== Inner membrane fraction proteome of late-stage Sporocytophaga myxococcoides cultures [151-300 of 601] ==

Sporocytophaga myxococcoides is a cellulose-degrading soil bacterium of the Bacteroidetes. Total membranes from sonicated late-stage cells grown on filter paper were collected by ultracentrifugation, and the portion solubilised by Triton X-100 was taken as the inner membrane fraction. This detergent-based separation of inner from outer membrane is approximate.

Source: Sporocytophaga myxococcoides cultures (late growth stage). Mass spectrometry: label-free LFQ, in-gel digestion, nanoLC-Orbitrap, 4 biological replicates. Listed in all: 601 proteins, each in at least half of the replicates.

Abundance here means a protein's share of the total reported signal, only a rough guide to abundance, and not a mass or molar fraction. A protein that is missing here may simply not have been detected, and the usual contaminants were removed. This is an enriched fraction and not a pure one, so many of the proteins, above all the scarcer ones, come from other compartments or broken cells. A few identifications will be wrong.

151. MYP_2214 (Gliding motility protein) — 0.14%
152. rplE (Large ribosomal subunit protein uL5) — 0.13%
153. sucD (Succinate--CoA ligase [ADP-forming] subunit alpha) — 0.13%
154. MYP_1521 (TonB-dependent receptor) — 0.13%
155. MYP_2456 (TonB-denpendent receptor) — 0.13%
156. MYP_4029 (Uncharacterized protein) — 0.13%
157. rpsE (Small ribosomal subunit protein uS5) — 0.13%
158. MYP_3800 (Dipeptidyl-peptidase) — 0.12%
159. MYP_2256 (phosphoserine transaminase) — 0.12%
160. lysS (Lysine--tRNA ligase) — 0.12%
161. MYP_1955 (Molecular chaperone Skp) — 0.12%
162. hisG (ATP phosphoribosyltransferase) — 0.12%
163. MYP_3077 (LmbE family protein) — 0.12%
164. purL (Phosphoribosylformylglycinamidine synthase) — 0.12%
165. MYP_504 (Pyruvate dehydrogenase subunit beta) — 0.12%
166. bshC (Putative cysteine ligase BshC) — 0.12%, found in 3 of 4
167. tpiA (Triosephosphate isomerase) — 0.12%
168. nuoD (NADH-quinone oxidoreductase subunit D) — 0.12%
169. MYP_3075 (DUF2911 domain-containing protein) — 0.11%, found in 3 of 4
170. MYP_1051 (Uncharacterized protein) — 0.11%
171. MYP_2045 (Dihydrolipoyl dehydrogenase) — 0.11%
172. ilvD (Dihydroxy-acid dehydratase) — 0.11%
173. rpoA (DNA-directed RNA polymerase subunit alpha) — 0.11%
174. MYP_2368 (PASTA domain-containing protein) — 0.11%
175. MYP_4813 (dTDP-glucose 4,6-dehydratase) — 0.11%
176. MYP_1764 (Serine--tRNA ligase) — 0.11%, found in 3 of 4
177. MYP_3807 (3-oxoacyl-[acyl-carrier-protein] synthase 2) — 0.1%
178. MYP_4774 (Peptidase M42) — 0.1%
179. pgi (Glucose-6-phosphate isomerase) — 0.1%
180. pnp (Polyribonucleotide nucleotidyltransferase) — 0.1%
181. MYP_4763 (Aconitate hydratase A) — 0.1%
182. MYP_1146 (DUF5723 domain-containing protein) — 0.099%
183. MYP_3559 (Uncharacterized protein) — 0.098%
184. MYP_1299 (Peptidase S41) — 0.097%
185. MYP_4444 (fructose-bisphosphate aldolase) — 0.097%, found in 3 of 4
186. MYP_2182 (Polysaccharide chain length determinant N-terminal domain-containing protein) — 0.097%
187. argH (Argininosuccinate lyase) — 0.097%
188. MYP_977 (Nucleotidyltransferase) — 0.096%
189. MYP_4442 (Fructose-bisphosphate aldolase) — 0.095%
190. MYP_4667 (Acetyltransferase component of pyruvate dehydrogenase complex) — 0.095%
191. MYP_4811 (Glucose-1-phosphate thymidylyltransferase) — 0.095%, found in 3 of 4
192. purH (Bifunctional purine biosynthesis protein PurH) — 0.095%
193. MYP_4006 (Biopolymer transporter ExbB) — 0.095%, found in 3 of 4
194. MYP_2212 (Beta sliding clamp) — 0.093%
195. MYP_1181 (Threonine synthase) — 0.092%
196. MYP_470 (Alpha-glucan phosphorylase) — 0.092%
197. MYP_3790 (UDP-N-acetylglucosamine acyltransferase) — 0.091%
198. tal (Probable transaldolase) — 0.091%, found in 3 of 4
199. MYP_1192 (Cystathionine beta-synthase) — 0.09%
200. MYP_31 (Uncharacterized protein) — 0.09%, found in 2 of 4
201. MYP_2911 (CHU large protein) — 0.09%
202. MYP_2248 (Peptidase M20 dimerisation domain-containing protein) — 0.089%
203. dnaA (Chromosomal replication initiator protein DnaA) — 0.088%
204. MYP_1570 (Mucoidy inhibitor MuiA family protein) — 0.088%
205. MYP_1245 (sulfate adenylyltransferase) — 0.086%
206. MYP_4004 (Aldehyde dehydrogenase) — 0.086%
207. MYP_3831 (Peptidyl-prolyl cis-trans isomerase) — 0.086%
208. MYP_962 (YicC family protein) — 0.086%
209. MYP_4968 (Endoglucanase) — 0.085%
210. MYP_4462 (ATPase BadF/BadG/BcrA/BcrD type domain-containing protein) — 0.083%, found in 3 of 4
211. MYP_2338 (Signal peptidase I) — 0.082%, found in 3 of 4
212. gmd (GDP-mannose 4,6-dehydratase) — 0.082%
213. asnS (Asparagine--tRNA ligase) — 0.082%
214. recA (Protein RecA) — 0.082%
215. MYP_1887 (Superoxide dismutase) — 0.081%, found in 3 of 4
216. MYP_4032 (TonB family protein) — 0.081%
217. MYP_3395 (Adenylosuccinate lyase) — 0.081%, found in 3 of 4
218. rplS (Large ribosomal subunit protein bL19) — 0.079%
219. asd (Aspartate-semialdehyde dehydrogenase) — 0.078%
220. bipA (Large ribosomal subunit assembly factor BipA) — 0.078%
221. MYP_4176 (Tetratricopeptide repeat protein) — 0.078%
222. MYP_4775 (Propionyl-CoA carboxylase beta chain) — 0.078%
223. valS (Valine--tRNA ligase) — 0.076%
224. MYP_436 (HlyD family multidrug resistance protein) — 0.076%
225. MYP_3389 (Dihydroorotase) — 0.076%
226. MYP_994 (Uncharacterized protein) — 0.076%
227. MYP_4163 (Aminopeptidase N) — 0.075%
228. MYP_1622 (TonB-dependent receptor) — 0.073%
229. MYP_2033 (DUF4270 domain-containing protein) — 0.073%
230. MYP_1295 (Protein involved in gliding motility RemB) — 0.072%
231. aroC (Chorismate synthase) — 0.071%, found in 3 of 4
232. glyQS (Glycine--tRNA ligase) — 0.071%
233. MYP_4356 (TonB-dependent receptor plug) — 0.071%, found in 3 of 4
234. MYP_232 (Thioredoxin peroxidase) — 0.07%
235. MYP_250 (Outer membrane protein beta-barrel domain-containing protein) — 0.07%, found in 3 of 4
236. MYP_4694 (8-amino-7-oxononanoate synthase) — 0.069%
237. MYP_760 (Glycogen synthase, glycosyltransferase family 3 protein) — 0.069%
238. MYP_3668 (Cation/multidrug efflux pump) — 0.069%
239. MYP_2203 (Biotin carboxylase) — 0.069%
240. MYP_535 (Porin) — 0.069%
241. MYP_1315 (RNA polymerase sigma-24 factor) — 0.069%, found in 3 of 4
242. MYP_969 (Malic enzyme) — 0.068%
243. MYP_92 (Thioredoxin domain-containing protein) — 0.067%
244. MYP_924 (Alpha-2-macroglobulin domain-containing protein) — 0.065%
245. MYP_3706 (DUF5723 domain-containing protein) — 0.065%
246. aroA (3-phosphoshikimate 1-carboxyvinyltransferase) — 0.065%
247. rpsG (Small ribosomal subunit protein uS7) — 0.065%
248. rplQ (Large ribosomal subunit protein bL17) — 0.065%
249. rnr (Ribonuclease R) — 0.064%
250. ddl (D-alanine--D-alanine ligase) — 0.064%
251. MYP_3701 (Sulfite reductase (NADPH)) — 0.064%
252. MYP_2042 (oxoglutarate dehydrogenase (succinyl-transferring)) — 0.064%
253. MYP_922 (Cation eflux protein) — 0.064%
254. MYP_578 (Flavoprotein) — 0.064%
255. MYP_2694 (Peptidase M3) — 0.064%
256. MYP_2253 (Phosphoglucomutase) — 0.063%
257. MYP_1857 (Glutamate synthase (NADH) small subunit) — 0.063%
258. dapB (4-hydroxy-tetrahydrodipicolinate reductase) — 0.062%
259. MYP_4133 (Sec translocon accessory complex subunit YajC) — 0.062%
260. gatB (Aspartyl/glutamyl-tRNA(Asn/Gln) amidotransferase subunit B) — 0.062%
261. gcvT (Aminomethyltransferase) — 0.062%
262. MYP_1193 (Pyruvate carboxylase) — 0.062%, found in 3 of 4
263. panC (Pantothenate synthetase) — 0.061%, found in 3 of 4
264. MYP_10 (Serine protease) — 0.06%
265. MYP_13 (Zinc metalloprotease) — 0.06%
266. MYP_4013 (TIGR00266 family protein) — 0.059%, found in 3 of 4
267. MYP_60 (3-oxoacyl-[acyl-carrier-protein] reductase) — 0.058%
268. MYP_1144 (Outer membrane protein beta-barrel domain-containing protein) — 0.058%, found in 3 of 4
269. MYP_2705 (O-acetylhomoserine sulfhydrylase) — 0.057%
270. MYP_1670 (Long-chain-fatty-acid--CoA ligase) — 0.056%, found in 3 of 4
271. atpF (ATP synthase subunit b) — 0.056%
272. MYP_967 (Gliding motility-like protein) — 0.056%
273. MYP_4878 (Membrane protein) — 0.055%, found in 3 of 4
274. gltX (Glutamate--tRNA ligase) — 0.055%
275. mnmE (tRNA modification GTPase MnmE) — 0.055%
276. rplT (Large ribosomal subunit protein bL20) — 0.054%
277. MYP_211 (HtrA protease/chaperone protein) — 0.054%
278. MYP_1220 (Glyceraldehyde-3-phosphate dehydrogenase) — 0.054%, found in 3 of 4
279. fabV (Enoyl-[acyl-carrier-protein] reductase [NADH]) — 0.053%
280. gatA (Glutamyl-tRNA(Gln) amidotransferase subunit A) — 0.052%
281. MYP_4037 (2,3,4,5-tetrahydropyridine-2,6-dicarboxylate N-succinyltransferase) — 0.052%
282. MYP_2523 (Type IX secretion system protein PorQ) — 0.052%, found in 3 of 4
283. MYP_2255 (D-3-phosphoglycerate dehydrogenase) — 0.051%
284. MYP_2273 (Transporter) — 0.051%, found in 3 of 4
285. MYP_1783 (Anthranilate synthase component 1) — 0.051%, found in 3 of 4
286. nuoH (NADH-quinone oxidoreductase subunit H) — 0.05%
287. MYP_2197 (Pyridoxal phosphate biosynthesis protein) — 0.049%, found in 3 of 4
288. MYP_4079 (Uncharacterized protein) — 0.049%, found in 2 of 4
289. MYP_1185 (Endoglucanase) — 0.049%
290. MYP_3787 (Secretion system C-terminal sorting domain-containing protein) — 0.048%
291. efp (Elongation factor P) — 0.047%
292. MYP_4326 (Phosphosulfolactate synthase) — 0.047%
293. gyrB (DNA gyrase subunit B) — 0.047%, found in 3 of 4
294. MYP_22 (ABC transporter permease) — 0.046%
295. MYP_3126 (cysteine desulfurase) — 0.046%
296. MYP_4456 (Outer membrane protein) — 0.046%, found in 3 of 4
297. MYP_4540 (mannose-1-phosphate guanylyltransferase) — 0.045%, found in 3 of 4
298. MYP_2141 (Fis family transcriptional regulator) — 0.045%, found in 3 of 4
299. ffh (Signal recognition particle protein) — 0.045%, found in 3 of 4
300. rny (Ribonuclease Y) — 0.045%